## NTH2 Probable trehalase in Saccharomyces cerevisiae

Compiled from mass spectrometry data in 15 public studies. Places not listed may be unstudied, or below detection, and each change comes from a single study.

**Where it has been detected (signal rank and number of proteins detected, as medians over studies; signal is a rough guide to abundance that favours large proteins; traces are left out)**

meiotic cells; #1300 of 2600 (1 study)
cultured cells; #1700 of 3900 (10 studies, middle half 770 to 2200)

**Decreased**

nitrogen limitation (C/N 30) vs carbon limitation — Saccharomyces cerevisiae chemostat cultures at dilution rate 0.2 per hour — 1.4x (n=2)
nitrogen limitation (C/N 50) vs carbon limitation — Saccharomyces cerevisiae chemostat cultures at dilution rate 0.2 per hour — 1.6x (n=2)

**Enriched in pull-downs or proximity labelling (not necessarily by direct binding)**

DestniID-Odc1 proximity labeling vs empty-vector control — streptavidin pull-downs of desthiobiotin-labeled proteins from Saccharomyces cerevisiae cells — 2.5x (n=3)

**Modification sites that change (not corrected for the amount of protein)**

S112 phosphorylation (P35172): 8 days of starvation vs exponential growth, both untreated — Saccharomyces cerevisiae cells grown in SD medium — quantified only in day 8 untreated (n=3)
S90 phosphorylation (P35172): nitrogen starvation vs exponential growth, wild type — Saccharomyces cerevisiae wild-type cells grown in synthetic dextrose complete medium — 1.6x lower (n=6)
T88 phosphorylation (P35172): nitrogen starvation vs exponential growth, wild type — Saccharomyces cerevisiae wild-type cells grown in synthetic dextrose complete medium — 2.4x lower (n=6)